# Chlorocebus sabaeus ABRACL – ABRA C-terminal like

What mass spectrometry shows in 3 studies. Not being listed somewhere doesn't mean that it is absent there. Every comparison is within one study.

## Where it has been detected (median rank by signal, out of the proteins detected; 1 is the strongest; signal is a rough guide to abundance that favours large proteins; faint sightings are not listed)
- Vero E6 cells (Chlorocebus sabaeus with Severe acute respiratory syndrome coronavirus 2) — #2200 of 5300 (2 studies, 1200 to 3300)
- COS-7 cells — #3300 of 7900 (1 study)
- Vero E6 cells — #3400 of 6100 (1 study)